**Protein content of 40S particle fractions from Escherichia coli K-12 with cytoplasmic RNase E (rows 1–204 of 1020)**

In the rneΔMTS strain, RNase E lacks its membrane-targeting sequence and the RNA degradosome is cytoplasmic. The strain accumulates particles sedimenting near 40S, considered defective intermediates of large ribosomal subunit assembly whose rRNA has been cleaved by RNase E. Proteins were extracted from this region of sucrose gradients.

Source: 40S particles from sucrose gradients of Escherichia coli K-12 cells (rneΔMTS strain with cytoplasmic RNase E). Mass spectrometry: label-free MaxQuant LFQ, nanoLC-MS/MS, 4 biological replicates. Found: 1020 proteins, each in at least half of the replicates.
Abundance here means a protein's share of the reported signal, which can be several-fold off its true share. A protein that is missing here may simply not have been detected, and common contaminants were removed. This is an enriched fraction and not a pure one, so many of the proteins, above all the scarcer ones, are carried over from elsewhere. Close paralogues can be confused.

1. aceE (Pyruvate dehydrogenase E1 component) [P0AFG8]: 180000 ppm
2. aceF (Dihydrolipoyllysine-residue acetyltransferase component of pyruvate dehydrogenase complex) [P06959]: 160000 ppm
3. lpdA (Dihydrolipoyl dehydrogenase) [P0A9P0]: 83000 ppm, known location: cytoplasm and cell inner membrane
4. rplE (Large ribosomal subunit protein uL5) [P62399]: 33000 ppm
5. rpsA (Small ribosomal subunit protein bS1) [P0AG67]: 29000 ppm, known location: cytoplasm
6. rplD (Large ribosomal subunit protein uL4) [P60723]: 23000 ppm
7. rplA (Large ribosomal subunit protein uL1) [P0A7L0]: 23000 ppm
8. rpsC (Small ribosomal subunit protein uS3) [P0A7V3]: 17000 ppm
9. rplM (Large ribosomal subunit protein uL13) [P0AA10]: 15000 ppm
10. rpsD (Small ribosomal subunit protein uS4) [P0A7V8]: 14000 ppm
11. rplC (Large ribosomal subunit protein uL3) [P60438]: 14000 ppm
12. rplF (Large ribosomal subunit protein uL6) [P0AG55]: 14000 ppm
13. groEL (Chaperonin GroEL) [P0A6F5]: 13000 ppm, known location: cytoplasm
14. rplV (Large ribosomal subunit protein uL22) [P61175]: 12000 ppm
15. rplJ (Large ribosomal subunit protein uL10) [P0A7J3]: 12000 ppm
16. rpsG (Small ribosomal subunit protein uS7) [P02359]: 11000 ppm
17. rpsB (Small ribosomal subunit protein uS2) [P0A7V0]: 11000 ppm
18. rpoC (DNA-directed RNA polymerase subunit beta') [P0A8T7]: 11000 ppm
19. tufB/tufA (Elongation factor Tu 2) [P0CE48]: 10000 ppm, known location: cytoplasm and cell inner membrane
20. rplO (Large ribosomal subunit protein uL15) [P02413]: 9400 ppm
21. rpoB (DNA-directed RNA polymerase subunit beta) [P0A8V2]: 9200 ppm
22. rplU (Large ribosomal subunit protein bL21) [P0AG48]: 8800 ppm
23. rpsM (Small ribosomal subunit protein uS13) [P0A7S9]: 8500 ppm
24. rplT (Large ribosomal subunit protein bL20) [P0A7L3]: 8500 ppm
25. atpA (ATP synthase subunit alpha) [P0ABB0]: 8400 ppm, known location: cell inner membrane
26. rplK (Large ribosomal subunit protein uL11) [P0A7J7]: 8300 ppm
27. rpsE (Small ribosomal subunit protein uS5) [P0A7W1]: 8200 ppm
28. rplI (Large ribosomal subunit protein bL9) [P0A7R1]: 7800 ppm
29. rplX (Large ribosomal subunit protein uL24) [P60624]: 7600 ppm
30. atpD (ATP synthase subunit beta) [P0ABB4]: 7300 ppm, known location: cell inner membrane
31. rluB (Ribosomal large subunit pseudouridine synthase B) [P37765]: 6900 ppm
32. adhE (Bifunctional aldehyde-alcohol dehydrogenase AdhE) [P0A9Q7]: 6400 ppm
33. rplB (Large ribosomal subunit protein uL2) [P60422]: 5500 ppm
34. pnp (Polyribonucleotide nucleotidyltransferase) [P05055]: 5500 ppm, known location: cytoplasm
35. infC (Translation initiation factor IF-3) [P0A707]: 5300 ppm, known location: cytoplasm
36. rpoA (DNA-directed RNA polymerase subunit alpha) [P0A7Z4]: 5300 ppm
37. rpsJ (Small ribosomal subunit protein uS10) [P0A7R5]: 4900 ppm
38. prs (Ribose-phosphate pyrophosphokinase) [P0A717]: 4700 ppm, known location: cytoplasm
39. rpsI (Small ribosomal subunit protein uS9) [P0A7X3]: 4400 ppm
40. rpsK (Small ribosomal subunit protein uS11) [P0A7R9]: 4300 ppm
41. rne (Ribonuclease E) [P21513]: 4300 ppm, known location: cytoplasm and cell inner membrane
42. rpsH (Small ribosomal subunit protein uS8) [P0A7W7]: 4200 ppm
43. rpsO (Small ribosomal subunit protein uS15) [P0ADZ4]: 4100 ppm
44. eno (Enolase) [P0A6P9]: 4100 ppm, known location: cytoplasm and cytoskeleton
45. gadB (Glutamate decarboxylase beta) [P69910]: 3600 ppm, known location: cytoplasm and membrane
46. rpsP (Small ribosomal subunit protein bS16) [P0A7T3]: 3500 ppm
47. rplR (Large ribosomal subunit protein uL18) [P0C018]: 3500 ppm
48. yhbY (RNA-binding protein YhbY) [P0AGK4]: 3000 ppm, known location: cytoplasm
49. rplY (Large ribosomal subunit protein bL25) [P68919]: 2800 ppm
50. rpsF (Small ribosomal subunit protein bS6) [C4ZR77]: 2600 ppm
51. aceA (Isocitrate lyase) [P0A9G6]: 2600 ppm
52. rplL (Large ribosomal subunit protein bL12) [P0A7K2]: 2600 ppm
53. ppiD (Periplasmic chaperone PpiD) [P0ADY1]: 2600 ppm, known location: cell inner membrane
54. rplQ (Large ribosomal subunit protein bL17) [P0AG44]: 2600 ppm
55. rpsL (Small ribosomal subunit protein uS12) [P0A7S3]: 2500 ppm
56. gapA (Glyceraldehyde-3-phosphate dehydrogenase A) [P0A9B2]: 2500 ppm, known location: cytoplasm
57. rpsS (Small ribosomal subunit protein uS19) [P0A7U3]: 2400 ppm
58. srmB (ATP-dependent RNA helicase SrmB) [P21507]: 2300 ppm, known location: cytoplasm
59. rpsR (Small ribosomal subunit protein bS18) [P0A7T7]: 2200 ppm
60. fusA (Elongation factor G) [P0A6M8]: 2200 ppm, known location: cytoplasm
61. rpmD (Large ribosomal subunit protein uL30) [P0AG51]: 2200 ppm
62. tig (Trigger factor) [P0A850]: 2200 ppm, known location: cytoplasm
63. rplW (Large ribosomal subunit protein uL23) [P0ADZ0]: 2100 ppm
64. rpsT (Small ribosomal subunit protein bS20) [P0A7U7]: 1800 ppm
65. rplS (Large ribosomal subunit protein bL19) [P0A7K6]: 1700 ppm
66. rpsN (Small ribosomal subunit protein uS14) [P0AG59]: 1600 ppm
67. cydA (Cytochrome bd-I ubiquinol oxidase subunit 1) [P0ABJ9]: 1500 ppm, known location: cell inner membrane
68. dacA (D-alanyl-D-alanine carboxypeptidase DacA) [P0AEB2]: 1500 ppm, known location: cell inner membrane
69. dnaK (Chaperone protein DnaK) [P0A6Y8]: 1500 ppm, known location: cytoplasm and cell inner membrane
70. ydgA (Protein YdgA) [P77804]: 1400 ppm, known location: cell inner membrane
71. fdoG (Formate dehydrogenase-O major subunit) [P32176]: 1400 ppm, known location: periplasm
72. rpmA (Large ribosomal subunit protein bL27) [P0A7L8]: 1300 ppm
73. atpF (ATP synthase subunit b) [P0ABA0]: 1300 ppm, known location: cell inner membrane
74. atpG (ATP synthase gamma chain) [P0ABA6]: 1300 ppm, known location: cell inner membrane
75. lipA (Lipoyl synthase) [P60716]: 1300 ppm, known location: cytoplasm
76. rplN (Large ribosomal subunit protein uL14) [P0ADY3]: 1200 ppm
77. acrA (Multidrug efflux pump subunit AcrA) [P0AE06]: 1100 ppm, known location: cell inner membrane
78. tnaA (Tryptophanase) [P0A853]: 1100 ppm, known location: cytoplasm
79. rpsQ (Small ribosomal subunit protein uS17) [P0AG63]: 1000 ppm
80. ftsH (ATP-dependent zinc metalloprotease FtsH) [P0AAI3]: 1000 ppm, known location: cell inner membrane
81. rpsU (Small ribosomal subunit protein bS21) [P68679]: 980 ppm
82. pgk (Phosphoglycerate kinase) [P0A799]: 930 ppm, known location: cytoplasm
83. tsf (Elongation factor Ts) [P0A6P1]: 930 ppm, known location: cytoplasm
84. rnr (Ribonuclease R) [P21499]: 910 ppm, known location: cytoplasm
85. mscS (Small-conductance mechanosensitive channel) [P0C0S1]: 860 ppm, known location: cell inner membrane
86. rpmB (Large ribosomal subunit protein bL28) [P0A7M2]: 830 ppm
87. rpmE (Large ribosomal subunit protein bL31) [P0A7M9]: 790 ppm
88. infB (Translation initiation factor IF-2) [P0A705]: 780 ppm, known location: cytoplasm
89. rsmC (Ribosomal RNA small subunit methyltransferase C) [P39406]: 770 ppm, known location: cytoplasm
90. yiaF (Uncharacterized protein YiaF) [P0ADK0]: 770 ppm
91. sdhA (Succinate dehydrogenase flavoprotein subunit) [P0AC41]: 740 ppm, known location: cell inner membrane
92. mlaD (Intermembrane phospholipid transport system binding protein MlaD) [P64604]: 730 ppm, known location: cell inner membrane
93. yidC (Membrane protein insertase YidC) [P25714]: 710 ppm, known location: cell inner membrane
94. rluC (Ribosomal large subunit pseudouridine synthase C) [P0AA39]: 700 ppm
95. pta (Phosphate acetyltransferase) [P0A9M8]: 690 ppm, known location: cytoplasm
96. ackA (Acetate kinase) [P0A6A3]: 670 ppm, known location: cytoplasm
97. gnd (6-phosphogluconate dehydrogenase, decarboxylating) [P00350]: 650 ppm
98. ndh (Type II NADH:quinone oxidoreductase) [P00393]: 640 ppm, known location: cell inner membrane
99. pal (Peptidoglycan-associated lipoprotein) [P0A912]: 630 ppm, known location: cell outer membrane
100. rpmG (Large ribosomal subunit protein bL33) [P0A7N9]: 600 ppm
101. glnA (Glutamine synthetase) [P0A9C5]: 580 ppm, known location: cytoplasm
102. rhlB (ATP-dependent RNA helicase RhlB) [P0A8J8]: 580 ppm, known location: cytoplasm
103. yajG (Uncharacterized lipoprotein YajG) [P0ADA5]: 540 ppm, known location: cell membrane
104. pykF (Pyruvate kinase I) [P0AD61]: 540 ppm
105. yibN (Uncharacterized protein YibN) [P0AG27]: 540 ppm
106. obgE (GTPase ObgE/CgtA) [P42641]: 520 ppm, known location: cytoplasm
107. rplP (Large ribosomal subunit protein uL16) [P0ADY7]: 520 ppm
108. rbfA (30S ribosome-binding factor) [P0A7G2]: 510 ppm, known location: cytoplasm
109. metQ (D-methionine-binding lipoprotein MetQ) [P28635]: 500 ppm, known location: cell membrane
110. darP (Dual-action ribosomal maturation protein DarP) [P0A8X0]: 500 ppm, known location: cytoplasm
111. rpmH (Large ribosomal subunit protein bL34) [P0A7P5]: 500 ppm
112. prfB (Peptide chain release factor RF2) [P07012]: 500 ppm, known location: cytoplasm
113. yfgM (Ancillary SecYEG translocon subunit) [P76576]: 480 ppm, known location: cell inner membrane
114. secD (Protein translocase subunit SecD) [P0AG90]: 470 ppm, known location: cell inner membrane
115. damX (Cell division protein DamX) [P11557]: 460 ppm, known location: cell inner membrane
116. asnS (Asparagine--tRNA ligase) [P0A8M0]: 460 ppm, known location: cytoplasm
117. manX (PTS system mannose-specific EIIAB component) [P69797]: 450 ppm, known location: cytoplasm and cell inner membrane
118. ptsI (Phosphoenolpyruvate-protein phosphotransferase) [P08839]: 430 ppm, known location: cytoplasm
119. mukB (Chromosome partition protein MukB) [P22523]: 420 ppm, known location: cytoplasm and nucleoid
120. atpH (ATP synthase subunit delta) [P0ABA4]: 420 ppm, known location: cell inner membrane
121. rimM (Ribosome maturation factor RimM) [P0A7X6]: 410 ppm, known location: cytoplasm
122. clpB (Chaperone protein ClpB) [P63284]: 410 ppm, known location: cytoplasm
123. osmE (Osmotically-inducible putative lipoprotein OsmE) [P0ADB1]: 410 ppm, known location: cell inner membrane
124. ahpC (Alkyl hydroperoxide reductase C) [P0AE08]: 410 ppm, known location: cytoplasm
125. jayE (Putative protein JayE) [P75981]: 410 ppm
126. cyoA (Cytochrome bo(3) ubiquinol oxidase subunit 2) [P0ABJ1]: 400 ppm, known location: cell inner membrane
127. hflK (Modulator of FtsH protease HflK) [P0ABC7]: 400 ppm, known location: cell inner membrane
128. typA (GTP-binding protein TypA/BipA) [P32132]: 400 ppm
129. psd (Phosphatidylserine decarboxylase proenzyme) [P0A8K1]: 390 ppm, known location: cell membrane
130. talB (Transaldolase B) [P0A870]: 370 ppm, known location: cytoplasm
131. mdlB (Multidrug resistance-like ATP-binding protein MdlB) [P0AAG5]: 360 ppm, known location: cell inner membrane
132. lon (Lon protease) [P0A9M0]: 360 ppm, known location: cytoplasm
133. dcrB (Inner membrane lipoprotein DcrB) [P0AEE1]: 350 ppm, known location: cell membrane
134. rsfS (Ribosomal silencing factor RsfS) [P0AAT6]: 350 ppm, known location: cytoplasm
135. proQ (RNA chaperone ProQ) [P45577]: 340 ppm, known location: cytoplasm
136. rapA (RNA polymerase-associated protein RapA) [P60240]: 330 ppm
137. tolB (Tol-Pal system protein TolB) [P0A855]: 330 ppm, known location: periplasm
138. glmS (Glutamine--fructose-6-phosphate aminotransferase [isomerizing]) [P17169]: 330 ppm, known location: cytoplasm
139. dps (DNA protection during starvation protein) [P0ABT2]: 320 ppm, known location: cytoplasm and nucleoid
140. prfA (Peptide chain release factor RF1) [P0A7I0]: 320 ppm, known location: cytoplasm
141. nusA (Transcription termination/antitermination protein NusA) [P0AFF6]: 310 ppm, known location: cytoplasm
142. atpE (ATP synthase subunit c) [P68699]: 310 ppm, known location: cell inner membrane
143. ybhC (Putative acyl-CoA thioester hydrolase YbhC) [P46130]: 310 ppm, known location: cell outer membrane
144. leuS (Leucine--tRNA ligase) [P07813]: 310 ppm, known location: cytoplasm
145. hfq (RNA-binding protein Hfq) [P0A6X3]: 300 ppm, known location: cytoplasm
146. gstA (Glutathione S-transferase GstA) [P0A9D2]: 300 ppm, known location: cytoplasm
147. wzzB (Chain length determinant protein) [P76372]: 300 ppm, known location: cell inner membrane
148. lpoA (Penicillin-binding protein activator LpoA) [P45464]: 300 ppm, known location: cell outer membrane
149. tktA (Transketolase 1) [P27302]: 300 ppm
150. mlaF (Intermembrane phospholipid transport system ATP-binding protein MlaF) [P63386]: 290 ppm, known location: cell inner membrane
151. sdhB (Succinate dehydrogenase iron-sulfur subunit) [P07014]: 290 ppm, known location: cell inner membrane
152. fbaA (Fructose-bisphosphate aldolase class 2) [P0AB71]: 290 ppm
153. fabA (3-hydroxydecanoyl-[acyl-carrier-protein] dehydratase) [P0A6Q3]: 290 ppm, known location: cytoplasm
154. secA (Protein translocase subunit SecA) [P10408]: 290 ppm, known location: cell inner membrane and cytoplasm
155. gyrA (DNA gyrase subunit A) [P0AES4]: 290 ppm, known location: cytoplasm
156. deoD (Purine nucleoside phosphorylase DeoD-type) [P0ABP8]: 280 ppm
157. elaB (Protein ElaB) [P0AEH5]: 280 ppm, known location: cell inner membrane
158. sucB (Dihydrolipoyllysine-residue succinyltransferase component of 2-oxoglutarate dehydrogenase complex) [P0AFG6]: 280 ppm
159. hpf (Ribosome hibernation promoting factor) [P0AFX0]: 280 ppm
160. glyS (Glycine--tRNA ligase beta subunit) [P00961]: 280 ppm, known location: cytoplasm
161. glpD (Aerobic glycerol-3-phosphate dehydrogenase) [P13035]: 270 ppm, known location: cytoplasm
162. pheT (Phenylalanine--tRNA ligase beta subunit) [P07395]: 270 ppm, known location: cytoplasm
163. proP (Proline/betaine transporter) [P0C0L7]: 270 ppm, known location: cell inner membrane
164. glgA (Glycogen synthase) [P0A6U8]: 270 ppm
165. fabF (3-oxoacyl-[acyl-carrier-protein] synthase 2) [P0AAI5]: 270 ppm
166. proS (Proline--tRNA ligase) [P16659]: 270 ppm, known location: cytoplasm
167. hflC (Modulator of FtsH protease HflC) [P0ABC3]: 270 ppm, known location: cell inner membrane
168. sucA (2-oxoglutarate dehydrogenase E1 component) [P0AFG3]: 270 ppm
169. iscS (Cysteine desulfurase IscS) [P0A6B7]: 270 ppm, known location: cytoplasm
170. thrS (Threonine--tRNA ligase) [P0A8M3]: 260 ppm, known location: cytoplasm
171. nuoF (NADH-quinone oxidoreductase subunit F) [P31979]: 260 ppm
172. emrA (Multidrug export protein EmrA) [P27303]: 260 ppm, known location: cell inner membrane
173. hscA (Chaperone protein HscA) [P0A6Z1]: 260 ppm
174. rodZ (Cytoskeleton protein RodZ) [P27434]: 260 ppm, known location: cell inner membrane
175. valS (Valine--tRNA ligase) [P07118]: 250 ppm, known location: cytoplasm
176. exbB (Biopolymer transport protein ExbB) [P0ABU7]: 250 ppm, known location: cell inner membrane
177. aspS (Aspartate--tRNA ligase) [P21889]: 250 ppm, known location: cytoplasm
178. ileS (Isoleucine--tRNA ligase) [P00956]: 250 ppm, known location: cytoplasm
179. metG (Methionine--tRNA ligase) [P00959]: 250 ppm, known location: cytoplasm
180. fdoH (Formate dehydrogenase-O iron-sulfur subunit) [P0AAJ5]: 250 ppm, known location: cell membrane
181. lysS (Lysine--tRNA ligase) [P0A8N3]: 240 ppm, known location: cytoplasm
182. ybaY (Uncharacterized lipoprotein YbaY) [P77717]: 240 ppm, known location: cell membrane
183. sdaC (Serine transporter SdaC) [P0AAD6]: 240 ppm, known location: cell inner membrane
184. ybeZ (PhoH-like protein) [P0A9K3]: 240 ppm, known location: cytoplasm
185. pyrG (CTP synthase) [P0A7E5]: 240 ppm, known location: cytoplasm
186. ptsG (PTS system glucose-specific EIICB component) [P69786]: 240 ppm, known location: cell inner membrane
187. gyrB (DNA gyrase subunit B) [P0AES6]: 240 ppm, known location: cytoplasm
188. fis (DNA-binding protein Fis) [P0A6R3]: 240 ppm, known location: cytoplasm and nucleoid
189. guaB (Inosine-5'-monophosphate dehydrogenase) [P0ADG7]: 240 ppm
190. yqjD (Uncharacterized protein YqjD) [P64581]: 240 ppm, known location: cell inner membrane
191. mgtA (Magnesium-transporting ATPase, P-type 1) [P0ABB8]: 230 ppm, known location: cell inner membrane
192. topA (DNA topoisomerase 1) [P06612]: 230 ppm
193. hldD (ADP-L-glycero-D-manno-heptose-6-epimerase) [P67910]: 230 ppm
194. hemX (Protein HemX) [P09127]: 230 ppm, known location: cell inner membrane
195. potA (Spermidine/putrescine import ATP-binding protein PotA) [P69874]: 220 ppm, known location: cell inner membrane
196. guaA (GMP synthase [glutamine-hydrolyzing]) [P04079]: 220 ppm
197. cyoB (Cytochrome bo(3) ubiquinol oxidase subunit 1) [P0ABI8]: 220 ppm, known location: cell inner membrane
198. bamA (Outer membrane protein assembly factor BamA) [P0A940]: 210 ppm, known location: cell outer membrane
199. sodB (Superoxide dismutase [Fe]) [P0AGD3]: 210 ppm
200. lepB (Signal peptidase I) [P00803]: 210 ppm, known location: cell inner membrane
201. purA (Adenylosuccinate synthetase) [P0A7D4]: 210 ppm, known location: cytoplasm
202. sodA (Superoxide dismutase [Mn]) [P00448]: 200 ppm
203. gltX (Glutamate--tRNA ligase) [P04805]: 200 ppm, known location: cytoplasm
204. mreB (Cell shape-determining protein MreB) [P0A9X4]: 200 ppm, known location: cytoplasm

The three components of the pyruvate dehydrogenase complex lead the list, reflecting co-sedimentation of this large complex rather than ribosome content. Large-subunit proteins such as uL5, uL4 and uL1 are present along with the LSU pseudouridine synthase RluB, and RNase E itself and polynucleotide phosphorylase are detected. Small-subunit proteins also appear, since this fraction lies between the 30S and 50S peaks.